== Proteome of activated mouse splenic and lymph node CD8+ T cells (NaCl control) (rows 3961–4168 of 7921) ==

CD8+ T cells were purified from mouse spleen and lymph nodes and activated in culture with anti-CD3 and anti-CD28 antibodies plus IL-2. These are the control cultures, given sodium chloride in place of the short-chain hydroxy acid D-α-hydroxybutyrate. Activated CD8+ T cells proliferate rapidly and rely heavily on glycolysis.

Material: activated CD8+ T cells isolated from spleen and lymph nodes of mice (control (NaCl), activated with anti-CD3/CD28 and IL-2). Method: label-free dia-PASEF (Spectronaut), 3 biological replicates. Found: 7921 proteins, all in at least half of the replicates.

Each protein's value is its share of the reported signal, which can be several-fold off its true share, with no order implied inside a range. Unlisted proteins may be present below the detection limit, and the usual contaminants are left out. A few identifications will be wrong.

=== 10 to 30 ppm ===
gene	description
Aars2	Alanine--tRNA ligase, mitochondrial
Abcc1	Multidrug resistance-associated protein 1
Adat3	Probable inactive tRNA-specific adenosine deaminase-like protein 3
Adissp	Adipose-secreted signaling protein
Adprm	Manganese-dependent ADP-ribose/CDP-alcohol diphosphatase
Agap2	Arf-GAP with GTPase, ANK repeat and PH domain-containing protein 2
Aim2	Interferon-inducible protein AIM2
Akna	Microtubule organization protein AKNA
Aldoc	Fructose-bisphosphate aldolase C
Anapc16	Anaphase-promoting complex subunit 16
Angel2	Protein angel homolog 2
Ankfy1	Rabankyrin-5
Ankrd54	Ankyrin repeat domain-containing protein 54
Ap1s3	AP-1 complex subunit sigma-3
Apaf1	Apoptotic protease-activating factor 1
Arhgap4	Rho GTPase-activating protein 4
Arhgap9	ArhGAP9
Arnt	Aryl hydrocarbon receptor nuclear translocator
Asb3	Ankyrin repeat and SOCS box protein 3
Ascc3	Activating signal cointegrator 1 complex subunit 3
Atad2	ATPase family AAA domain-containing protein 2
Atl2	Atlastin-2
Atp5f1e	ATP synthase F(1) complex subunit epsilon, mitochondrial
Aurkaip1	Small ribosomal subunit protein mS38
Bak1	Bcl-2 homologous antagonist/killer
Bckdha	2-oxoisovalerate dehydrogenase subunit alpha, mitochondrial
Bend3	BEN domain-containing protein 3
Bnip1	Vesicle transport protein SEC20
Borcs5	BLOC-1-related complex subunit 5
Bst2	Bone marrow stromal antigen 2
Btg1	Protein BTG1
Cbx4	E3 SUMO-protein ligase CBX4
Cdyl2	Chromodomain Y-like protein 2
Cep85	Centrosomal protein of 85 kDa
Chchd4	Mitochondrial intermembrane space import and assembly protein 40
Chmp7	Charged multivesicular body protein 7
Cirbp	Cold-inducible RNA-binding protein
Clybl	Citramalyl-CoA lyase, mitochondrial
Cnpy3	Protein canopy homolog 3
Commd1	COMM domain-containing protein 1
Commd7	COMM domain-containing protein 7
Ctc1	CST complex subunit CTC1
Cuta	Protein CutA
Cxxc1	CXXC-type zinc finger protein 1
Cyp20a1	Cytochrome P450 20A1
Cyria	CYFIP-related Rac1 interactor A
Dennd4c	DENN domain-containing protein 4C
Dhcr7	7-dehydrocholesterol reductase
Dlgap4	Disks large-associated protein 4
Dnajb5	DnaJ homolog subfamily B member 5
Dnttip1	Deoxynucleotidyltransferase terminal-interacting protein 1
Dxo	Decapping and exoribonuclease protein
Efr3a	Protein EFR3 homolog A
Egr2	E3 SUMO-protein ligase EGR2
Eipr1	EARP and GARP complex-interacting protein 1
Eml2	Echinoderm microtubule-associated protein-like 2
Ep300	Histone acetyltransferase p300
Erich1	Glutamate-rich 1
Fastkd5	FAST kinase domain-containing protein 5, mitochondrial
Fbxo28	F-box only protein 28
Fhl2	Four and a half LIM domains protein 2
Fndc3a	Fibronectin type-III domain-containing protein 3A
Foxk2	Forkhead box protein K2
Foxred1	FAD-dependent oxidoreductase domain-containing protein 1
Galnt1	Polypeptide N-acetylgalactosaminyltransferase 1
Gba1	Lysosomal acid glucosylceramidase
Gbp3	Guanylate-binding protein 3
Gla	Alpha-galactosidase
Gmeb1	Glucocorticoid modulatory element-binding protein 1
Gne	Bifunctional UDP-N-acetylglucosamine 2-epimerase/N-acetylmannosamine kinase
Gprin3	G protein-regulated inducer of neurite outgrowth 3
Gsdmd	Gasdermin-D
Gstm1	Glutathione S-transferase Mu 1
Gtf2h1	General transcription factor IIH subunit 1
Gtf2h2	General transcription factor IIH subunit 2
Hdac10	Polyamine deacetylase HDAC10
Heatr5b	HEAT repeat-containing protein 5B
Helb	DNA helicase B
Hsf1	Heat shock factor protein 1
Htatip2	Protein HTATIP2
Hus1	Checkpoint protein HUS1
Ifrd1	Interferon-related developmental regulator 1
Ino80c	INO80 complex subunit C
Ints10	Integrator complex subunit 10
Ints14	Integrator complex subunit 14
Jak3	Tyrosine-protein kinase
Jun	Transcription factor Jun
Kif20b	Kinesin-like protein KIF20B
Klhdc2	Kelch domain-containing protein 2
Knstrn	Small kinetochore-associated protein
Krt7	Keratin, type II cytoskeletal 7
Leng8	Leukocyte receptor cluster member 8 homolog
Lman1	Protein ERGIC-53
Lrch4	Leucine-rich repeat and calponin homology domain-containing protein 4
Lrrc8a	Volume-regulated anion channel subunit LRRC8A
Lztfl1	Leucine zipper transcription factor-like protein 1
Man1a1	Mannosyl-oligosaccharide 1,2-alpha-mannosidase IA
Man2c1	Alpha-mannosidase 2C1
Mbp	Myelin basic protein
Mcm10	Protein MCM10 homolog
Meaf6	Chromatin modification-related protein MEAF6
Med14	Mediator of RNA polymerase II transcription subunit 14
Med16	Mediator of RNA polymerase II transcription subunit 16
Med17	Mediator of RNA polymerase II transcription subunit 17
Mia3	Transport and Golgi organization protein 1 homolog
Mideas	Mitotic deacetylase-associated SANT domain protein
Mios	GATOR2 complex protein MIOS
Mllt3	Protein AF-9
Mnt	Max-binding protein MNT
Myl1	Myosin light chain 1/3, skeletal muscle isoform
Naa16	N-alpha-acetyltransferase 16, NatA auxiliary subunit
Nagpa	N-acetylglucosamine-1-phosphodiester alpha-N-acetylglucosaminidase
Ndufaf1	Complex I intermediate-associated protein 30, mitochondrial
Nif3l1	NIF3-like protein 1
Nr4a3	Nuclear receptor subfamily 4 group A member 3
Nudt3	Diphosphoinositol polyphosphate phosphohydrolase 1
Ogfod1	Prolyl 3-hydroxylase OGFOD1
Pafah1b3	Platelet-activating factor acetylhydrolase IB subunit alpha1
Paox	Peroxisomal N(1)-acetyl-spermine/spermidine oxidase
Pcgf5	Polycomb group RING finger protein 5
Pdcd7	Programmed cell death protein 7
Pdp2	[Pyruvate dehydrogenase [acetyl-transferring]]-phosphatase 2, mitochondrial
Pfkfb2	6-phosphofructo-2-kinase/fructose-2,6-bisphosphatase 2
Pim2	Serine/threonine-protein kinase pim-2
Pip5k1c	Phosphatidylinositol 4-phosphate 5-kinase type-1 gamma
Pklr	Pyruvate kinase PKLR
Pkn2	Serine/threonine-protein kinase N2
Pole2	DNA polymerase epsilon subunit 2
Polk	DNA polymerase kappa
Polr3e	DNA-directed RNA polymerase III subunit RPC5
Pop4	Ribonuclease P protein subunit p29
Pou2f2	POU domain, class 2, transcription factor 2
Ppcs	Phosphopantothenate--cysteine ligase
Ppp1r12c	Protein phosphatase 1 regulatory subunit 12C
Ppp3cc	Serine/threonine-protein phosphatase 2B catalytic subunit gamma isoform
Preb	Guanine nucleotide-exchange factor SEC12
Prmt7	Protein arginine N-methyltransferase 7
Psrc1	Proline/serine-rich coiled-coil protein 1
Ptges2	Prostaglandin E synthase 2
Q8VE95	UPF0598 protein C8orf82 homolog
Rab5a	Ras-related protein Rab-5A
Rabif	Guanine nucleotide exchange factor MSS4
Rangrf	Ran guanine nucleotide release factor
Rcbtb1	RCC1 and BTB domain-containing protein 1
Reep4	Receptor expression-enhancing protein 4
Rex1bd	Required for excision 1-B domain-containing protein
Rgcc	Regulator of cell cycle RGCC
Rlim	E3 ubiquitin-protein ligase RLIM
Rnaseh1	Ribonuclease H1
Scly	Selenocysteine lyase
Secisbp2	Selenocysteine insertion sequence-binding protein 2
Sema4d	Semaphorin-4D
Sepsecs	O-phosphoseryl-tRNA(Sec) selenium transferase
Sfn	14-3-3 protein sigma
Sfswap	Splicing factor, suppressor of white-apricot homolog
Ska1	SKA complex subunit 1
Slc6a6	Sodium- and chloride-dependent taurine transporter
Smarcad1	SWI/SNF-related matrix-associated actin-dependent regulator of chromatin subfamily A containing DEAD/H box 1
Smg8	Nonsense-mediated mRNA decay factor SMG8
Smim8	Small integral membrane protein 8
Spin4	Spindlin-4
Sptlc1	Serine palmitoyltransferase 1
Srfbp1	Serum response factor-binding protein 1
Srgn	Serglycin
Stim2	Stromal interaction molecule 2
Stx7	Syntaxin-7
Supt7l	STAGA complex 65 subunit gamma
Taf5l	TAF5-like RNA polymerase II p300/CBP-associated factor-associated factor 65 kDa subunit 5L
Tango6	Transport and Golgi organization protein 6 homolog
Tbc1d10a	TBC1 domain family member 10A
Tcirg1	V-type proton ATPase subunit a
Tdp2	Tyrosyl-DNA phosphodiesterase 2
Tdrd3	Tudor domain-containing protein 3
Tex30	Testis-expressed protein 30
Tfb1m	Dimethyladenosine transferase 1, mitochondrial
Tlk2	Serine/threonine-protein kinase tousled-like 2
Tm9sf4	Transmembrane 9 superfamily member 4
Tmem115	Transmembrane protein 115
Tmem70	Transmembrane protein 70, mitochondrial
Tor1aip2	Torsin-1A-interacting protein 2, isoform IFRG15
Tpp1	Tripeptidyl-peptidase 1
Tprn	Taperin
Trappc8	Trafficking protein particle complex 8
Trim21	RING-type E3 ubiquitin transferase
Trip10	Cdc42-interacting protein 4
Tsen15	tRNA-splicing endonuclease subunit Sen15
Tut4	Terminal uridylyltransferase 4
Ube2j1	Ubiquitin-conjugating enzyme E2 J1
Ube2t	Ubiquitin-conjugating enzyme E2 T
Ubr1	E3 ubiquitin-protein ligase UBR1
Ubr2	E3 ubiquitin-protein ligase UBR2
Uchl1	Ubiquitin carboxyl-terminal hydrolase isozyme L1
Ufl1	E3 UFM1-protein ligase 1
Usp48	Ubiquitinyl hydrolase 1
Usp8	Ubiquitin carboxyl-terminal hydrolase 8
Usp9x	Ubiquitin carboxyl-terminal hydrolase 9X
Vps13d	Vacuolar protein sorting 13D
Vps26c	Vacuolar protein sorting-associated protein 26C
Vps39	Vam6/Vps39-like protein
Vps50	Syndetin
Wrap73	WD repeat-containing protein WRAP73
Yeats4	YEATS domain-containing protein 4
Yif1b	Protein YIF1B
Zc3h7a	Zinc finger CCCH type-containing 7 A
Zfyve19	Abscission/NoCut checkpoint regulator
Zmat2	Zinc finger matrin-type protein 2
Znf281	Zinc finger protein 281
Znf318	Zinc finger protein 318